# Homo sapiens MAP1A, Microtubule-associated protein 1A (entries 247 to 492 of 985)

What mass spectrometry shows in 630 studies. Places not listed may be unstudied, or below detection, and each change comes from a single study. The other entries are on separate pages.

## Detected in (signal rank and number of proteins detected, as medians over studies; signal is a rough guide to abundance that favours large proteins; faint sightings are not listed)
RD cells | #2600 of 7700 (2 studies, 1600 to 3600)
meninges | #1600 of 2800 (2 studies, 1100 to 2100)
skeletal muscle | #2100 of 5100 (1 study)
pheochromocytoma cells | #1800 of 3600 (1 study)
kidney endothelial cells | #2800 of 8500 (1 study)
aortic valve | #1900 of 3800 (1 study)
iPSC-derived endothelial cells | #2500 of 6700 (1 study)
3D bone model | #1800 of 3300 (1 study)
iPSC-derived dopaminergic neurons | #2900 of 8800 (1 study)
cardiac endothelial cells | #2900 of 8400 (1 study)
hepatic progenitor cells | #1800 of 3400 (1 study)
T cells | #2300 of 5400 (1 study)
Huh7 cells (Homo sapiens with SARS coronavirus) | #2600 of 6500 (1 study)
neural progenitor cells | #2600 of 6500 (4 studies, 560 to 3600)
occipital artery | #2100 of 4200 (1 study)
patient-derived glioblastoma cells | #2100 of 4100 (1 study)
naive pluripotent stem cells | #2100 of 4300 (1 study)
2102Ep cells | #1900 of 3200 (1 study)
NLF cells | #2000 of 3600 (1 study)
Huh7 cells (Homo sapiens with Severe acute respiratory syndrome coronavirus 2) | #2500 of 5900 (2 studies, 2200 to 2800)
mitral valve | #1800 of 3000 (1 study)
skin | #2000 of 3700 (5 studies, 1600 to 2900)
DAOY cells | #2600 of 5900 (2 studies, 1900 to 3200)
cancer cell lines | #2800 of 6900 (2 studies, 1300 to 4300)
HSMM-C3 cells | #2200 of 4100 (1 study)
prostate | #1700 of 2500 (1 study)
NCH82 cells | #1700 of 2600 (1 study)
left ventricle | #2400 of 5000 (5 studies, 1300 to 3200)
olfactory mucosa | #2000 of 3300 (1 study)
spleen | #2000 of 3200 (1 study)
thoracic aorta | #2800 of 6800 (1 study)
JeKo-1 cells | #2600 of 5500 (1 study)
HSB-2 cells | #2000 of 3300 (1 study)
brainstem organoids | #1900 of 3000 (1 study)
lung endothelial cells | #3300 of 8500 (1 study)
H460 cells | #2000 of 3000 (1 study)
lung tumor | #2700 of 5700 (2 studies, 2200 to 3300)
myocardium | #2800 of 6000 (1 study)
breast tumor | #2800 of 5800 (2 studies, 2600 to 2900)
stem cell-derived cerebral organoids | #2700 of 5600 (1 study)
breast | #3000 of 6600 (2 studies, 2700 to 3300)
SET-2 cells | #2800 of 5900 (1 study)
cardiac microtissue | #2100 of 3300 (1 study)
pancreatic stroma | #2700 of 5300 (1 study)
HPB-ALL cells | #2100 of 3200 (1 study)
articular chondrocytes | #3200 of 7200 (1 study)
RH36 cells | #2500 of 4300 (1 study)
tumor pericytes | #2900 of 5600 (1 study)
Panc 10.05 cells | #2800 of 5500 (1 study)
hepatocyte-like cells | #2200 of 3300 (1 study)
HMC3 cells | #3500 of 8100 (2 studies, 1900 to 5100)
heart | #2600 of 4300 (2 studies, 2400 to 2700)
peripheral blood leukemia cells | #2900 of 5600 (1 study)
liver endothelial cells | #3700 of 8400 (1 study)
PANC-1 cells | #3400 of 7200 (2 studies, 2900 to 3900)
teratoma | #2300 of 3400 (1 study)
HAP1 cells | #3400 of 7200 (8 studies, middle half 2400 to 4300)
skin-derived mast cells | #2600 of 4100 (1 study)
NT2-D1 cells | #2900 of 5000 (1 study)
A375 cells | #3300 of 6400 (6 studies, 1700 to 5500)
SK-N-BE(2) cells (Homo sapiens with Human alphaherpesvirus 3) | #3100 of 5600 (1 study)
pericytes (Homo sapiens with Severe acute respiratory syndrome coronavirus 2) | #3300 of 6500 (1 study)
Merkel cell carcinoma xenograft tumor (Homo sapiens with Mus musculus) | #4300 of 11000 (1 study)
DKFZ-BT40 cells | #3100 of 5600 (1 study)
leukemic stem/progenitor cells | #3700 of 7800 (1 study)
brain microvascular endothelial cells | #3400 of 6300 (2 studies, 1500 to 5200)
HEK293 cells | #3600 of 7100 (11 studies, middle half 2500 to 4200)
A2780 cells | #3600 of 7300 (3 studies, 2600 to 4700)
mobilized peripheral blood CD34+ cells | #3900 of 8300 (1 study)
pericytes (Homo sapiens with Human immunodeficiency virus 1 with Severe acute respiratory syndrome coronavirus 2) | #3500 of 6500 (1 study)
WM239A cells | #3700 of 7200 (1 study)
head and neck squamous cell carcinoma tumor | #4200 of 9200 (1 study)
iPSC-derived cardioids | #3000 of 4600 (1 study)
ovarian tumor | #3800 of 7300 (1 study)
trophoblast stem cells | #3000 of 4400 (1 study)
NCI-H2030 cells | #4000 of 7900 (1 study)
IMR-90 cells | #3900 of 7500 (1 study)
carotid atherosclerotic plaque | #3000 of 4400 (1 study)
HT-1080 cells | #4300 of 8900 (1 study)
iPSC-derived cardiomyocytes | #3700 of 6500 (3 studies, 1100 to 7400)
induced pluripotent stem cells | #4000 of 7900 (8 studies, middle half 3500 to 4500)
exocrine pancreas parenchyma | #3500 of 5900 (1 study)
Ishikawa cells | #3800 of 6800 (1 study)
pericytes | #3700 of 6500 (1 study)
COR-L24 cells | #4200 of 8500 (1 study)
soleus muscle | #3500 of 5800 (1 study)
iPSC-derived cardiac cells | #3800 of 6800 (1 study)
Flp-In T-REx 293 cells | #4300 of 8300 (1 study)
kidney tubules | #3300 of 5000 (1 study)
liver sinusoidal endothelial cells | #3900 of 6800 (1 study)
proximal tubular epithelial cells | #3800 of 6400 (1 study)
HepG2 cells | #3900 of 6800 (2 studies, 3500 to 4300)
BT-549 cells | #4100 of 7500 (1 study)
SK-N-BE(2) cells | #3900 of 6600 (2 studies, 3700 to 4100)
OVCAR-3 cells | #4100 of 7300 (1 study)
HCT116 cells | #4300 of 7800 (5 studies, 1700 to 5100)
AC16 cells | #3900 of 6500 (2 studies, 3400 to 4400)
HEL cells | #3700 of 5500 (1 study)
PC-3 cells | #4300 of 7600 (3 studies, 4300 to 6000)
SK-MEL-28 cells | #5200 of 11000 (1 study)
hESC-derived organoids | #4300 of 7200 (1 study)
adrenal gland | #4200 of 6900 (2 studies, 3900 to 4500)
metastatic pancreatic ductal adenocarcinoma tumor | #4200 of 7000 (1 study)
OVCAR-8 cells | #4200 of 6600 (1 study)
melanoma | #4400 of 7300 (1 study)
QBI-293 cells | #4300 of 7000 (1 study)
GAMG cells | #4500 of 7400 (1 study)
liver spheroids | #4100 of 5900 (1 study)
MD55A3 cells | #4700 of 7700 (1 study)
A549 cells | #4600 of 7400 (7 studies, 2500 to 6300)
22Rv1 cells | #4400 of 6600 (2 studies, 3900 to 4900)
gastric cancer cell lines | #4700 of 7500 (1 study)
K029A cells | #4400 of 6600 (1 study)
esophagus | #4200 of 6000 (1 study)
colorectal tumor | #5500 of 10000 (1 study)
lymphoma cell lines | #5300 of 9100 (1 study)
A549-hACE2 cells | #4600 of 6700 (1 study)
LS180 cells | #5800 of 11000 (1 study)
A549-hACE2 cells (Homo sapiens with Severe acute respiratory syndrome coronavirus 2) | #4600 of 6700 (1 study)
RKO cells | #4900 of 7300 (1 study)
Flp-In 293 cells | #5100 of 7700 (1 study)
renal proximal tubular epithelial cells (Homo sapiens with BK polyomavirus) | #5000 of 7500 (1 study)
aortic endothelial cells | #5500 of 8600 (1 study)
renal proximal tubular epithelial cells | #5100 of 7500 (1 study)
prostate cancer cells | #5800 of 9600 (1 study)
SK-MEL-2 cells | #5300 of 8000 (1 study)
MDA-MB-468 cells | #6300 of 11000 (1 study)
trophectoderm-like cells | #5800 of 8600 (1 study)
iPSC-derived macrophages | #6200 of 9100 (1 study)

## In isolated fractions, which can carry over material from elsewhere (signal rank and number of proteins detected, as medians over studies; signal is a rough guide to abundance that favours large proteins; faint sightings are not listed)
hippocampus, lysis buffer extract | #14 of 4300 (1 study)
hippocampus, extracellular vesicles | #11 of 870 (1 study)
hippocampus, RIPA buffer extract | #26 of 4200 (1 study)
cerebral cortex, synaptoneurosomes | #36 of 5400 (1 study)
caudate nucleus, extracellular vesicles | #15 of 840 (1 study)
frontal cortex, sarkosyl-insoluble fraction | #16 of 720 (1 study)
substantia nigra pars compacta, neuromelanin granules | #22 of 1200 (1 study)
prefrontal cortex, extracellular vesicles | #20 of 820 (1 study)
spinal cord, synaptoneurosomes | #83 of 5500 (1 study)
fibroblasts, organelles (Homo sapiens with Murine respirovirus) | #110 of 6700 (1 study)
fibroblasts, organelles | #110 of 6700 (1 study)
fibroblasts, cytosol | #110 of 6100 (1 study)
fibroblasts, cytosol (Homo sapiens with Murine respirovirus) | #120 of 5900 (1 study)
white matter, extracellular vesicles | #120 of 3500 (1 study)
brain, total lysate | #64 of 1100 (1 study)
myotubes, culture medium | #110 of 2500 (1 study)
angular gyrus, sarkosyl-insoluble fraction | #190 of 7500 (1 study)
retina, lysis buffer extract | #160 of 4400 (1 study)
angular gyrus, Sarkosyl-soluble fraction | #160 of 4000 (1 study)
frontal cortex, extracellular matrix | #81 of 900 (1 study)
cerebral cortex, microvessels | #230 of 6100 (1 study)
frontal cortex, high-speed pellet | #100 of 1100 (1 study)
subventricular zone, extracellular matrix | #93 of 700 (1 study)
brain, sarkosyl-insoluble fraction | #180 of 2500 (1 study)
Brodmann area 39 cortex, sarkosyl-insoluble fraction | #140 of 1200 (1 study)
frontal cortex, aggregate-depleted supernatant | #160 of 1500 (1 study)
fibroblasts, nucleus | #340 of 6600 (1 study)
retina, RIPA buffer extract | #300 of 4600 (1 study)
fibroblasts, nucleus (Homo sapiens with Murine respirovirus) | #370 of 6600 (1 study)
RPE1 cells, DNA-protein cross-links | #220 of 2200 (1 study)
cerebral cortex, synaptosomes | #150 of 840 (1 study)
U2OS cells, microtubule-enriched residue | #320 of 2800 (1 study)
brain, extracellular vesicles | #330 of 2400 (2 studies, 250 to 420)
iPSC-derived astrocytes, culture medium | #390 of 3100 (1 study)
trophectoderm stem cells, nanovesicles | #350 of 2100 (1 study)
engineered vascular tissue, soluble extract | #700 of 8100 (1 study)
pancreatic stellate cells, culture medium | #360 of 2100 (1 study)
cancer-associated myofibroblasts, culture medium | #260 of 1000 (1 study)
cerebral cortex, insoluble fraction | #280 of 1200 (1 study)
HEK293 cells, nucleus | #290 of 1200 (1 study)
MDA-MB-231 cells, extracellular vesicles | #390 of 2000 (1 study)
K562 cells, NP-40-soluble fraction | #680 of 5400 (1 study)
foreskin fibroblasts, cytoplasm | #720 of 5900 (1 study)
iPSC-derived astrocytes, extracellular vesicles (Homo sapiens with JC polyomavirus) | #590 of 3600 (1 study)
brain microvessels, microvessels | #400 of 1600 (1 study)
middle frontal gyrus, membranes | #410 of 1700 (1 study)
iPSC-derived astrocytes, extracellular vesicles | #610 of 3600 (1 study)
adipocytes, mitochondria | #470 of 2000 (1 study)
brain white matter, myelin | #740 of 4600 (1 study)
U2OS cells, mitochondria | #520 of 2100 (1 study)
engineered vascular tissue, ECM-enriched extract (guanidine) | #1000 of 7800 (1 study)
cerebral cortex, sarkosyl-insoluble fraction | #510 of 1800 (1 study)
iPSC-derived cortical neurons, insoluble fraction | #820 of 3200 (1 study)
cancer-associated fibroblasts, culture medium | #920 of 4100 (1 study)
iPSC-derived cardiac fibroblast matrix, decellularized extracellular matrix | #1100 of 5700 (1 study)
MRC-5 cells, membranes | #830 of 2800 (1 study)
HBEC34-KT cells, culture medium | #1200 of 5000 (1 study)
ASC52telo cells, extracellular vesicles | #1100 of 3700 (1 study)
Huh7 cells, cytoplasm | #1400 of 5700 (1 study)

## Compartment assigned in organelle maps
nucleus (UniProt gives cytoplasm and cytoskeleton) | NCI-H1975 cells, Flp-In 293 cells

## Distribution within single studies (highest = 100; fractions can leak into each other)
central nervous system cancer cell lines 100, bone cancer cell lines 82, autonomic ganglia cancer cell lines 67, soft tissue cancer cell lines 37, down to liver cancer cell lines 8
BT-549 cells 100, MCF7 cells 41, LCC2 cells 40, HCC1937 cells 40, down to HCC70 cells 34
CAL-51 cells 100, T47D cells 48, MDA-MB-157 cells 29, HCC1143 cells 29, down to SUM149PT cells 18
SUM185PE cells 100, BT-549 cells 76, MDA-MB-453 cells 52, HCC1937 cells 47, down to HCC2157 cells 30
hepatic stellate cells 100, liver sinusoidal endothelial cells 3
foreskin fibroblasts 100, embryoid bodies 16, induced pluripotent stem cells 9
foreskin fibroblasts 100, embryoid bodies 23, embryonic stem cells 20
foreskin fibroblasts 100, embryoid bodies 19, embryonic stem cells 19
RS4;11 cells 100, SET-2 cells 40, HEL92.1.7 cells 13, EOL-1 cells 9, down to MM6 cells 1
Jurkat cells 100, COG-LL-332h cells 93, RCH-ACV cells 89, COG-LL-402h cells 87, down to SEM cells 13
TT cells 100, COR-L24 cells 2, KYSE-270 cells 1
foreskin fibroblasts 100, 2102Ep cells 4
spinal cord 100, cerebellar cortex 28, cerebral cortex 21, subplate 20, down to cerebellar white matter 16
iPSC-derived endothelial cells 100, HUVEC 55, induced pluripotent stem cells 9
fractions of trophectoderm stem cells: whole 100, nanovesicles 80, extracellular vesicles 25
Jurkat cells 100, SK-N-AS cells 78, CAL-33 cells 20, HEK293T cells 15
RPE1 cells 100, U2OS cells 76, HEK293T cells 23, HCT116 cells 11
SNU-182 cells 100, HuH-6 cells 28, HLF cells 11, Huh7 cells 7, down to Hep3B cells 1
Jurkat cells 100, LPS141 cells 80, K562 cells 75, NCI-H2030 cells 27, down to NCI-H1975 cells 6
cancer-associated fibroblasts culture medium 100, lung cancer cell lines culture medium 34, colorectal cancer cell lines culture medium 34, pancreatic cancer cell lines culture medium 23
Panc 10.05 cells 100, PANC-1 cells 47, HPAC cells 36, MIA PaCa-2 cells 19, down to SW1990 cells 5
Jurkat cells 100, U2OS cells 76, K562 cells 22, GAMG cells 2, down to A549 cells 1
SNU-182 cells 100, Huh-6 cells 28, HLF cells 11, Huh7 cells 7, down to PH5CM-LTb1 cells 1
GIN8 cells membranes 100, astrocytes membranes 80, GIN31 cells membranes 38, GIN28 cells membranes 28
pancreatic stellate cells 100, PANC-1 and stellate cell co-culture 20
pancreatic stellate cells 100, PANC-1 and stellate cell co-culture 17, PANC-1 cells 3
K562 cells 100, MOLM-16 cells 28, NOMO-1 cells 21

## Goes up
vemurafenib (24 h) vs untreated, in human A375 melanoma cells: 1.7-fold (n=3)
osteogenic induction for 14 days vs growth medium (day 0), mock control cells, in human ASC/TERT1 adipose-derived mesenchymal stem cells carrying an empty vector: 2.9-fold (n=3)
osteogenic induction for 14 days vs growth medium (day 0), control shRNA cells, in human ASC/TERT1 adipose-derived mesenchymal stem cells carrying a control shRNA vector: 2.8-fold (n=3)
day 43 vs day 0 of differentiation, in human cerebral organoids derived from stem cells: 1.5-fold (n=4)
day 70 vs day 0 of differentiation, in human cerebral organoids derived from stem cells: 1.9-fold (n=4)
day 120 vs day 0 of differentiation, in human cerebral organoids derived from stem cells: 2.2-fold (n=4)
subarachnoid hemorrhage vs control, in cerebrospinal fluid from human patients: 1.6-fold (n=4)
cortical organoids (IDMA medium) vs undifferentiated iPSCs, in 10-week cortical organoids differentiated from human induced pluripotent stem cells vs human induced pluripotent stem cells (UCLiOO017-A-1 line): 36-fold (n=3)
cortical organoids (BrainPhys medium) vs undifferentiated iPSCs, in 10-week cortical organoids differentiated from human induced pluripotent stem cells vs human induced pluripotent stem cells (UCLiOO017-A-1 line): 22-fold (n=3)
14 days of differentiation (PBS) vs undifferentiated, in human neural stem cells differentiated in culture for 14 days vs human neural stem cells in culture: 1.7-fold (n=3)
30 days of differentiation vs undifferentiated stem cells, in human neocortex-derived neuroepithelial stem cell cultures: 2.7-fold (n=3)
60 days of differentiation vs undifferentiated stem cells, in human neocortex-derived neuroepithelial stem cell cultures: 2.7-fold (n=3)
90 days of differentiation vs undifferentiated stem cells, in human neocortex-derived neuroepithelial stem cell cultures: 2.9-fold (n=3)
120 days of differentiation vs undifferentiated stem cells, in human neocortex-derived neuroepithelial stem cell cultures: 3.9-fold (n=2)
embryoid bodies vs iPSCs, in embryoid bodies differentiated from human hi12 iPSCs vs human hi12 induced pluripotent stem cells: 1.7-fold (n=3)
doxycycline-induced EWSR1-FLI1 knockdown vs untreated, in human EW-7 Ewing sarcoma cells with doxycycline-inducible EWSR1-FLI1 shRNA: 1.8-fold (n=3)
KRAS G12D vs wild-type KRAS expression, in human HEK293 Flp-In T-REx cells with tetracycline-induced KRAS-APEX2 fusion: 1.6-fold (n=3)
ATP5F1B knockout vs wild type, in human HEK293 cells: quantified only in ATP5F1B KO (n=3)
chronic heat stress 39 °C for 4 days vs 37 °C, Hsp90α knockout, in human HEK293T cells: 1.6-fold (n=3)
14 days on 3D PDMS scaffolds vs day 0, in CD34-positive hematopoietic stem cells from mobilized peripheral blood of healthy donors, expanded in vitro: 1.6-fold (n=4)
HNF4A SUMO consensus motif mutant (K365R, D367A) vs wild type, at day 9, in hepatic progenitor cells (day 9 of differentiation) derived from human embryonic stem cells: 2.2-fold (n=4)
HNF4A DNA-binding domain deletion vs wild type, at day 16, in immature hepatocytes (day 16 of differentiation) derived from human embryonic stem cells: 3-fold (n=4)
RSL3 vs vehicle (DMSO), in human HT-1080 fibrosarcoma cells: 1.4-fold (n=3)
ionizing radiation-induced senescence vs proliferating cells, in human hTERT RPE-1 retinal pigment epithelial cells: 4.8-fold (n=4)
replicative senescent vs proliferative, in NP-40-soluble fraction of human IMR90 lung fibroblasts: 2-fold (n=4)
replicative senescent vs proliferative, both ATP-supplemented, in NP-40-soluble fraction of human IMR90 lung fibroblasts: 1.6-fold (n=4)
replicative senescent vs proliferative, in total lysate of human IMR90 lung fibroblasts: 1.6-fold (n=4)
Inflachromene (5 days) vs untreated, in proliferative early-passage human IMR90 lung fibroblasts: 2.2-fold (n=3)
Ngn2-induced neurons (18 days) vs hiPSCs, in human hiPSC-derived Ngn2-induced neurons vs human hiPSCs: 20-fold (n=2)
differentiation time point 10 vs time point 1, in human iPSC-derived NGN2-induced glutamatergic neurons: 4.5-fold (n=2)